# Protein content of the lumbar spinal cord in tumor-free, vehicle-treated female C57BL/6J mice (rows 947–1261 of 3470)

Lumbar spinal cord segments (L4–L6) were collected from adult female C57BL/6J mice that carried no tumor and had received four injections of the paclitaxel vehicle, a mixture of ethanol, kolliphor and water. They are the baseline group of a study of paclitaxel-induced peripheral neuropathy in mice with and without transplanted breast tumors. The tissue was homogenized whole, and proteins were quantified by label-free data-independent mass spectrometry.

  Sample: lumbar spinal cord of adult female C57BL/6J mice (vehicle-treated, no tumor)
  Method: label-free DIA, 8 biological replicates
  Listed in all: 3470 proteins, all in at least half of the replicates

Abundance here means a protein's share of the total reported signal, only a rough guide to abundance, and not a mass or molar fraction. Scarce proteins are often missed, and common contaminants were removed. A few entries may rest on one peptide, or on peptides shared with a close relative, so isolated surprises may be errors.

947. Cryz – Quinone oxidoreductase: 93 ppm
948. Kif1a – Kinesin-like protein KIF1A: 93 ppm
949. Arglu1 – Arginine and glutamate-rich protein 1: 93 ppm
950. Opalin – Opalin: 92 ppm
951. Hopx – Homeodomain-only protein: 92 ppm
952. Gpm6a – Neuronal membrane glycoprotein M6-a: 92 ppm
953. Pdcd6 – Programmed cell death protein 6: 92 ppm
954. Psmd3 – 26S proteasome non-ATPase regulatory subunit 3: 92 ppm
955. Kbtbd11 – Kelch repeat and BTB domain-containing protein 11: 92 ppm
956. Rogdi – Protein rogdi homolog: 92 ppm
957. Hgs – Hepatocyte growth factor-regulated tyrosine kinase substrate: 92 ppm
958. Serpina1d – Alpha-1-antitrypsin 1-4: 92 ppm
959. Gnpda1 – Glucosamine-6-phosphate deaminase 1: 92 ppm
960. Pepd – Xaa-Pro dipeptidase: 92 ppm
961. Vapa – Vesicle-associated membrane protein-associated protein A: 92 ppm
962. Trim2 – Tripartite motif-containing protein 2: 91 ppm
963. Dctn3 – Dynactin subunit 3: 91 ppm
964. Nras – GTPase NRas: 91 ppm
965. Nmral1 – NmrA-like family domain-containing protein 1: 91 ppm
966. Phyhip – Phytanoyl-CoA hydroxylase-interacting protein: 91 ppm
967. Ppp1r2 – Protein phosphatase inhibitor 2: 91 ppm
968. Trim28 – Transcription intermediary factor 1-beta: 91 ppm
969. Tln2 – Talin-2: 91 ppm
970. Ide – Insulin-degrading enzyme: 91 ppm
971. Gsr – Glutathione reductase, mitochondrial: 91 ppm
972. Idi1 – Isopentenyl-diphosphate Delta-isomerase 1: 91 ppm
973. Apoa4 – Apolipoprotein A-IV: 91 ppm
974. Itih3 – Inter-alpha-trypsin inhibitor heavy chain H3: 91 ppm
975. Rps11 – Small ribosomal subunit protein uS17: 90 ppm
976. Elavl3 – ELAV-like protein 3: 90 ppm
977. Rpl35 – Large ribosomal subunit protein uL29: 90 ppm
978. Ctsb – Cathepsin B: 89 ppm
979. Rpl38 – Large ribosomal subunit protein eL38: 89 ppm
980. Lgalsl – Galectin-related protein: 89 ppm
981. Eif2s3x – Eukaryotic translation initiation factor 2 subunit 3, X-linked: 89 ppm
982. Copa – Coatomer subunit alpha: 89 ppm
983. Qki – KH domain-containing RNA-binding protein QKI: 89 ppm
984. Naxd – ATP-dependent (S)-NAD(P)H-hydrate dehydratase: 89 ppm
985. Hint2 – Adenosine 5'-monophosphoramidase HINT2: 88 ppm
986. Rexo2 – Oligoribonuclease, mitochondrial: 88 ppm
987. Ppib – Peptidyl-prolyl cis-trans isomerase B: 88 ppm
988. Ppp3cb – Serine/threonine-protein phosphatase 2B catalytic subunit beta isoform: 88 ppm
989. Thtpa – Thiamine-triphosphatase: 88 ppm, found in 7 of 8
990. Lgi1 – Leucine-rich glioma-inactivated protein 1: 88 ppm
991. Myt1 – Myelin transcription factor 1: 88 ppm
992. Snx5 – Sorting nexin-5: 88 ppm
993. Rdx – Radixin: 88 ppm
994. Fdps – Farnesyl pyrophosphate synthase: 88 ppm
995. Pfdn1 – Prefoldin subunit 1: 88 ppm
996. Hspb8 – Heat shock protein beta-8: 87 ppm
997. Hepacam – Hepatic and glial cell adhesion molecule: 87 ppm
998. Nap1l1 – Nucleosome assembly protein 1-like 1: 87 ppm
999. Rpl27 – Large ribosomal subunit protein eL27: 87 ppm
1000. Timm13 – Mitochondrial import inner membrane translocase subunit Tim13: 87 ppm
1001. Psmd2 – 26S proteasome non-ATPase regulatory subunit 2: 87 ppm
1002. Arl3 – ADP-ribosylation factor-like protein 3: 86 ppm
1003. Prmt1 – Protein arginine N-methyltransferase 1: 86 ppm
1004. Hmgb1 – High mobility group protein B1: 86 ppm
1005. Rabif – Guanine nucleotide exchange factor MSS4: 86 ppm
1006. Psmd9 – 26S proteasome non-ATPase regulatory subunit 9: 86 ppm
1007. Psmc2 – 26S proteasome regulatory subunit 7: 86 ppm
1008. Csnk2a1 – Casein kinase II subunit alpha: 86 ppm
1009. Prpf19 – Pre-mRNA-processing factor 19: 86 ppm
1010. Rps10 – Small ribosomal subunit protein eS10: 86 ppm
1011. Snrpd3 – Small nuclear ribonucleoprotein Sm D3: 86 ppm
1012. Slc1a3 – Excitatory amino acid transporter 1: 85 ppm
1013. Snrpd2 – Small nuclear ribonucleoprotein Sm D2: 85 ppm
1014. Cops7a – COP9 signalosome complex subunit 7a: 85 ppm
1015. Rps13 – Small ribosomal subunit protein uS15: 85 ppm
1016. Ablim2 – Actin-binding LIM protein 2: 85 ppm
1017. Uqcrq – Cytochrome b-c1 complex subunit 8: 85 ppm
1018. Tpd52 – Tumor protein D52: 85 ppm
1019. Rgs7 – Regulator of G-protein signaling 7: 85 ppm
1020. Abracl – Costars family protein ABRACL: 85 ppm
1021. Atpaf1 – ATP synthase mitochondrial F1 complex assembly factor 1: 84 ppm
1022. Ppa2 – Inorganic pyrophosphatase 2, mitochondrial: 84 ppm
1023. Rpl10l/Rpl10 – Large ribosomal subunit protein uL16-like: 84 ppm
1024. Ptgr2 – Prostaglandin reductase 2: 84 ppm
1025. Pin1 – Peptidyl-prolyl cis-trans isomerase NIMA-interacting 1: 84 ppm
1026. Bag6 – Large proline-rich protein BAG6: 84 ppm
1027. Slc6a5 – Sodium- and chloride-dependent glycine transporter 2: 84 ppm
1028. Kifbp – KIF-binding protein: 84 ppm
1029. Rbmxl1/Rbmx – RNA binding motif protein, X-linked-like-1: 84 ppm
1030. Apoo – MICOS complex subunit Mic26: 84 ppm
1031. Psmc3 – 26S proteasome regulatory subunit 6A: 84 ppm
1032. Gsk3a – Glycogen synthase kinase-3 alpha: 84 ppm
1033. Aco1 – Cytoplasmic aconitate hydratase: 83 ppm
1034. Bag3 – BAG family molecular chaperone regulator 3: 83 ppm
1035. Hpca – Neuron-specific calcium-binding protein hippocalcin: 83 ppm
1036. Rps12 – Small ribosomal subunit protein eS12: 83 ppm
1037. Chmp5 – Charged multivesicular body protein 5: 83 ppm
1038. Des – Desmin: 83 ppm
1039. Picalm – Phosphatidylinositol-binding clathrin assembly protein: 83 ppm
1040. Ado – 2-aminoethanethiol dioxygenase: 83 ppm
1041. Adam23 – Disintegrin and metalloproteinase domain-containing protein 23: 83 ppm
1042. Gss – Glutathione synthetase: 83 ppm
1043. Hebp2 – Heme-binding protein 2: 82 ppm
1044. Lmna – Prelamin-A/C: 82 ppm
1045. Pgam2 – Phosphoglycerate mutase 2: 82 ppm
1046. Psmd13 – 26S proteasome non-ATPase regulatory subunit 13: 82 ppm
1047. Mapk10 – Mitogen-activated protein kinase 10: 82 ppm
1048. Tmx2 – Thioredoxin-related transmembrane protein 2: 82 ppm
1049. Prkcsh – Glucosidase 2 subunit beta: 82 ppm
1050. Akr1c6 – Estradiol 17 beta-dehydrogenase 5: 82 ppm, found in 7 of 8
1051. Gstz1 – Maleylacetoacetate isomerase: 82 ppm
1052. Eif3a – Eukaryotic translation initiation factor 3 subunit A: 82 ppm
1053. Sparcl1 – SPARC-like protein 1: 82 ppm
1054. Setd7 – Histone-lysine N-methyltransferase SETD7: 82 ppm
1055. Gsto1 – Glutathione S-transferase omega-1: 81 ppm
1056. Eif3j1/Eif3j2 – Eukaryotic translation initiation factor 3 subunit J-A: 81 ppm
1057. Snrpb/Snrpn – Small nuclear ribonucleoprotein-associated protein B: 81 ppm
1058. Acadm – Medium-chain specific acyl-CoA dehydrogenase, mitochondrial: 81 ppm
1059. Pacsin2 – Protein kinase C and casein kinase substrate in neurons protein 2: 81 ppm
1060. Rpl9 – Large ribosomal subunit protein uL6: 81 ppm
1061. Isoc1 – Isochorismatase domain-containing protein 1: 81 ppm
1062. Agap3 – Arf-GAP with GTPase, ANK repeat and PH domain-containing protein 3: 81 ppm
1063. Cul3 – Cullin-3: 81 ppm
1064. Mpp1 – 55 kDa erythrocyte membrane protein: 81 ppm
1065. Oat – Ornithine aminotransferase, mitochondrial: 81 ppm
1066. Psmc6 – 26S proteasome regulatory subunit 10B: 81 ppm
1067. Csde1 – Cold shock domain-containing protein E1: 81 ppm
1068. Cbx5 – Chromobox protein homolog 5: 80 ppm
1069. Rpl36a – Large ribosomal subunit protein eL42: 80 ppm
1070. Tf – Serotransferrin: 80 ppm
1071. Fyn – Tyrosine-protein kinase Fyn: 80 ppm
1072. Kcnj10 – ATP-sensitive inward rectifier potassium channel 10: 80 ppm
1073. Chmp4b – Charged multivesicular body protein 4b: 80 ppm
1074. Slc12a2 – Solute carrier family 12 member 2: 80 ppm
1075. Calb1 – Calbindin: 80 ppm
1076. Scrn3 – Secernin-3: 80 ppm
1077. Pals2 – Protein PALS2: 80 ppm
1078. Cat – Catalase: 79 ppm
1079. Osbpl1a – Oxysterol-binding protein-related protein 1: 79 ppm
1080. Rab14 – Ras-related protein Rab-14: 79 ppm
1081. Psmd8 – 26S proteasome non-ATPase regulatory subunit 8: 79 ppm
1082. Eif2s1 – Eukaryotic translation initiation factor 2 subunit 1: 79 ppm
1083. Srsf3 – Serine/arginine-rich splicing factor 3: 79 ppm
1084. Rbbp4 – Histone-binding protein RBBP4: 79 ppm
1085. Sypl1 – Synaptophysin-like protein 1: 78 ppm
1086. Vars1 – Valine--tRNA ligase: 78 ppm
1087. Stx12 – Syntaxin-12: 78 ppm
1088. Rab3d – Ras-related protein Rab-3D: 78 ppm
1089. Pfdn2 – Prefoldin subunit 2: 78 ppm
1090. Elavl4 – ELAV-like protein 4: 78 ppm
1091. Atl1 – Atlastin-1: 78 ppm
1092. Eif4e – Eukaryotic translation initiation factor 4E: 78 ppm
1093. Akr1b7 – Aldo-keto reductase family 1 member B7: 78 ppm
1094. Myh10 – Myosin-10: 78 ppm
1095. Hapln2 – Hyaluronan and proteoglycan link protein 2: 78 ppm
1096. Smap2 – Stromal membrane-associated protein 2: 78 ppm
1097. Oga – Protein O-GlcNAcase: 77 ppm
1098. Lum – Lumican: 77 ppm
1099. Appl1 – DCC-interacting protein 13-alpha: 77 ppm
1100. Ddx5 – Probable ATP-dependent RNA helicase DDX5: 77 ppm
1101. RTRAF – RNA transcription, translation and transport factor protein: 77 ppm
1102. Nucb1 – Nucleobindin-1: 77 ppm
1103. Srp9 – Signal recognition particle 9 kDa protein: 77 ppm
1104. Nit1 – Deaminated glutathione amidase: 77 ppm
1105. Slc6a9 – Sodium- and chloride-dependent glycine transporter 1: 77 ppm
1106. Lsm8 – U6 snRNA-associated Sm-like protein LSm8: 77 ppm
1107. Hp1bp3 – Heterochromatin protein 1-binding protein 3: 77 ppm
1108. Slc2a1 – Solute carrier family 2, facilitated glucose transporter member 1: 77 ppm
1109. Arf4 – ADP-ribosylation factor 4: 77 ppm
1110. Rpl34 – Large ribosomal subunit protein eL34: 77 ppm
1111. Snx27 – Sorting nexin-27: 76 ppm
1112. Rab10 – Ras-related protein Rab-10: 76 ppm
1113. Nutf2 – Nuclear transport factor 2: 76 ppm
1114. Gda – Guanine deaminase: 76 ppm
1115. Rars1 – Arginine--tRNA ligase, cytoplasmic: 76 ppm
1116. Stx7 – Syntaxin-7: 76 ppm
1117. Dusp3 – Dual specificity protein phosphatase 3: 76 ppm
1118. Anxa3 – Annexin A3: 76 ppm
1119. Pbdc1 – Protein PBDC1: 76 ppm
1120. Pcbd1 – Pterin-4-alpha-carbinolamine dehydratase: 76 ppm
1121. Gnai1 – Guanine nucleotide-binding protein G(i) subunit alpha-1: 75 ppm
1122. Tom1 – Target of Myb1 membrane trafficking protein: 75 ppm
1123. Ipo5 – Importin-5: 75 ppm
1124. Vdac1 – Non-selective voltage-gated ion channel VDAC1: 75 ppm
1125. Diras1 – GTP-binding protein Di-Ras1: 75 ppm
1126. Ddx3x – ATP-dependent RNA helicase DDX3X: 75 ppm
1127. Rtcb – RNA-splicing ligase RtcB homolog: 75 ppm
1128. Arcn1 – Coatomer subunit delta: 75 ppm
1129. Rap1gap – Rap1 GTPase-activating protein 1: 75 ppm
1130. Camk1d – Calcium/calmodulin-dependent protein kinase type 1D: 75 ppm
1131. Canx – Calnexin: 75 ppm
1132. Eif4h – Eukaryotic translation initiation factor 4H: 75 ppm
1133. Gng7 – Guanine nucleotide-binding protein G(I)/G(S)/G(O) subunit gamma-7: 75 ppm
1134. Gyg1 – Glycogenin-1: 75 ppm
1135. Sms – Spermine synthase: 75 ppm
1136. Pdia4 – Protein disulfide-isomerase A4: 74 ppm
1137. Slc6a1 – Sodium- and chloride-dependent GABA transporter 1: 74 ppm
1138. Cend1 – Cell cycle exit and neuronal differentiation protein 1: 74 ppm
1139. Ehd3 – EH domain-containing protein 3: 74 ppm
1140. Ca1 – Carbonic anhydrase 1: 74 ppm
1141. Adsl – Adenylosuccinate lyase: 74 ppm
1142. Rpl35a – Large ribosomal subunit protein eL33: 74 ppm
1143. Smap1 – Stromal membrane-associated protein 1: 74 ppm
1144. Tprg1l – Tumor protein p63-regulated gene 1-like protein: 74 ppm
1145. Actn4 – Alpha-actinin-4: 74 ppm
1146. Itpka – Inositol-trisphosphate 3-kinase A: 73 ppm
1147. Ppm1a – Protein phosphatase 1A: 73 ppm
1148. Ddt – D-dopachrome decarboxylase: 73 ppm
1149. Arl8a – ADP-ribosylation factor-like protein 8A: 73 ppm
1150. Ddx1 – ATP-dependent RNA helicase DDX1: 73 ppm
1151. Ppp2r5e – Serine/threonine-protein phosphatase 2A 56 kDa regulatory subunit epsilon isoform: 73 ppm
1152. Dhx9 – ATP-dependent RNA helicase A: 73 ppm
1153. Atp12a – Potassium-transporting ATPase alpha chain 2: 73 ppm
1154. Dlg1 – Disks large homolog 1: 73 ppm
1155. Timm50 – Mitochondrial import inner membrane translocase subunit TIM50: 73 ppm
1156. Clasp2 – CLIP-associating protein 2: 73 ppm
1157. Atp6v1g1 – V-type proton ATPase subunit G 1: 73 ppm
1158. Nae1 – NEDD8-activating enzyme E1 regulatory subunit: 73 ppm
1159. Pde6d – Retinal rod rhodopsin-sensitive cGMP 3',5'-cyclic phosphodiesterase subunit delta: 72 ppm
1160. Cmpk2 – UMP-CMP kinase 2, mitochondrial: 72 ppm
1161. Lbh – Protein LBH: 72 ppm
1162. Dctn4 – Dynactin subunit 4: 72 ppm
1163. Twf1 – Twinfilin-1: 72 ppm
1164. Ufd1 – Ubiquitin recognition factor in ER-associated degradation protein 1: 72 ppm
1165. Fnta – Protein farnesyltransferase/geranylgeranyltransferase type-1 subunit alpha: 71 ppm
1166. Bsg – Basigin: 71 ppm
1167. Nono – Non-POU domain-containing octamer-binding protein: 71 ppm
1168. Nova1 – RNA-binding protein Nova-1: 71 ppm
1169. Macroh2a2 – Core histone macro-H2A.2: 71 ppm
1170. Caskin1 – Caskin-1: 71 ppm
1171. Sec23a – Protein transport protein Sec23A: 71 ppm
1172. Rps24 – Small ribosomal subunit protein eS24: 70 ppm
1173. Hnrnpul2 – Heterogeneous nuclear ribonucleoprotein U-like protein 2: 70 ppm
1174. Psmd14 – 26S proteasome non-ATPase regulatory subunit 14: 70 ppm
1175. Nebl – LIM zinc-binding domain-containing Nebulette: 70 ppm
1176. Myo18a – Unconventional myosin-XVIIIa: 70 ppm
1177. Pck2 – Phosphoenolpyruvate carboxykinase [GTP], mitochondrial: 70 ppm
1178. Lmnb1 – Lamin-B1: 70 ppm
1179. Sik3 – Serine/threonine-protein kinase SIK3: 70 ppm
1180. Czib – CXXC motif containing zinc binding protein: 70 ppm
1181. Ilf2 – Interleukin enhancer-binding factor 2: 70 ppm
1182. Fam177a1 – Protein FAM177A1: 70 ppm
1183. Ppt1 – Palmitoyl-protein thioesterase 1: 69 ppm
1184. Cse1l – Exportin-2: 69 ppm
1185. Gstt1 – Glutathione S-transferase theta-1: 69 ppm
1186. Npc2 – NPC intracellular cholesterol transporter 2: 69 ppm
1187. Paip1 – Polyadenylate-binding protein-interacting protein 1: 69 ppm
1188. Ap3m2 – AP-3 complex subunit mu-2: 69 ppm
1189. Mat2b – Methionine adenosyltransferase 2 subunit beta: 69 ppm
1190. Mtcl3 – Microtubule cross-linking factor 3: 69 ppm
1191. Prkar2a – cAMP-dependent protein kinase type II-alpha regulatory subunit: 69 ppm
1192. Nqo1 – NAD(P)H dehydrogenase [quinone] 1: 69 ppm
1193. Scamp5 – Secretory carrier-associated membrane protein 5: 69 ppm
1194. Hint3 – Adenosine 5'-monophosphoramidase HINT3: 69 ppm
1195. Coq9 – Ubiquinone biosynthesis protein COQ9, mitochondrial: 68 ppm
1196. App – Amyloid-beta precursor protein: 68 ppm
1197. Hap1 – Huntingtin-associated protein 1: 68 ppm
1198. Pld3 – 5'-3' exonuclease PLD3: 68 ppm
1199. Eps15l1 – Epidermal growth factor receptor substrate 15-like 1: 68 ppm
1200. Fnbp1 – Formin-binding protein 1: 68 ppm
1201. Crip1 – Cysteine-rich protein 1: 68 ppm
1202. Cadm3 – Cell adhesion molecule 3: 68 ppm
1203. Llgl1 – Lethal(2) giant larvae protein homolog 1: 68 ppm
1204. Git1 – ARF GTPase-activating protein GIT1: 68 ppm
1205. Cops5 – COP9 signalosome complex subunit 5: 68 ppm
1206. Capn1 – Calpain-1 catalytic subunit: 68 ppm
1207. Asns – Asparagine synthetase [glutamine-hydrolyzing]: 68 ppm
1208. Arf5 – ADP-ribosylation factor 5: 68 ppm
1209. Dclk1 – Serine/threonine-protein kinase DCLK1: 67 ppm
1210. Snrpd1 – Small nuclear ribonucleoprotein Sm D1: 67 ppm
1211. Pccb – Propionyl-CoA carboxylase beta chain, mitochondrial: 67 ppm
1212. Gnpda2 – Glucosamine-6-phosphate deaminase 2: 67 ppm
1213. Dync1i2 – Cytoplasmic dynein 1 intermediate chain 2: 67 ppm
1214. Acss2 – Acetyl-coenzyme A synthetase, cytoplasmic: 67 ppm
1215. Stard10 – START domain-containing protein 10: 67 ppm
1216. Lrpprc – Leucine-rich PPR motif-containing protein, mitochondrial: 67 ppm
1217. Ak2 – Adenylate kinase 2, mitochondrial: 67 ppm
1218. Coro1b – Coronin-1B: 67 ppm
1219. Cops2 – COP9 signalosome complex subunit 2: 67 ppm
1220. Glrx5 – Glutaredoxin-related protein 5, mitochondrial: 67 ppm
1221. Abhd14b – Putative protein-lysine deacylase ABHD14B: 67 ppm
1222. Snta1 – Alpha-1-syntrophin: 66 ppm
1223. Pdcd10 – Programmed cell death protein 10: 66 ppm
1224. Plaa – Phospholipase A-2-activating protein: 66 ppm
1225. Btf3 – Transcription factor BTF3: 66 ppm
1226. Dcps – m7GpppX diphosphatase: 66 ppm
1227. Psmd12 – 26S proteasome non-ATPase regulatory subunit 12: 66 ppm
1228. Plcxd3 – PI-PLC X domain-containing protein 3: 66 ppm
1229. Mlf2 – Myeloid leukemia factor 2: 66 ppm
1230. Atg3 – Ubiquitin-like-conjugating enzyme ATG3: 66 ppm
1231. Tln1 – Talin-1: 66 ppm
1232. H2az1/H2az2 – Histone H2A.Z: 66 ppm
1233. Bax – Apoptosis regulator BAX: 66 ppm
1234. Fahd2a – Oxaloacetate tautomerase Fahd2a, mitochondrial: 66 ppm
1235. Adh1 – Alcohol dehydrogenase 1: 66 ppm
1236. Crkl – Crk-like protein: 66 ppm
1237. Pvalb – Parvalbumin alpha: 66 ppm
1238. Mecp2 – Methyl-CpG-binding protein 2: 66 ppm
1239. Ptbp2 – Polypyrimidine tract-binding protein 2: 66 ppm
1240. Plekhb1 – Pleckstrin homology domain-containing family B member 1: 66 ppm
1241. Usp9x – Ubiquitin carboxyl-terminal hydrolase 9X: 66 ppm
1242. Uba3 – NEDD8-activating enzyme E1 catalytic subunit: 65 ppm
1243. Mccc2 – Methylcrotonoyl-CoA carboxylase beta chain, mitochondrial: 65 ppm
1244. Suclg2 – Succinate--CoA ligase [GDP-forming] subunit beta, mitochondrial: 65 ppm
1245. Aqp4 – Aquaporin-4: 65 ppm
1246. Rpl19 – Large ribosomal subunit protein eL19: 65 ppm
1247. Rpl17 – Large ribosomal subunit protein uL22: 65 ppm
1248. Ndufa9 – NADH dehydrogenase [ubiquinone] 1 alpha subcomplex subunit 9, mitochondrial: 65 ppm
1249. Erp29 – Endoplasmic reticulum resident protein 29: 65 ppm
1250. Ncan – Neurocan core protein: 65 ppm
1251. Dnaja1 – DnaJ homolog subfamily A member 1: 65 ppm
1252. Cntn2 – Contactin-2: 65 ppm
1253. Irgq – Immunity-related GTPase family Q protein: 65 ppm
1254. Farsb – Phenylalanine--tRNA ligase beta subunit: 65 ppm
1255. Grpel1 – GrpE protein homolog 1, mitochondrial: 64 ppm
1256. Gspt1 – Eukaryotic peptide chain release factor GTP-binding subunit ERF3A: 64 ppm
1257. Gng5 – Guanine nucleotide-binding protein G(I)/G(S)/G(O) subunit gamma-5: 64 ppm
1258. Nadk2 – NAD kinase 2, mitochondrial: 64 ppm
1259. Fn3krp – Ketosamine-3-kinase: 64 ppm
1260. Chkb – Choline/ethanolamine kinase: 64 ppm, found in 7 of 8
1261. Arl6ip5 – PRA1 family protein 3: 64 ppm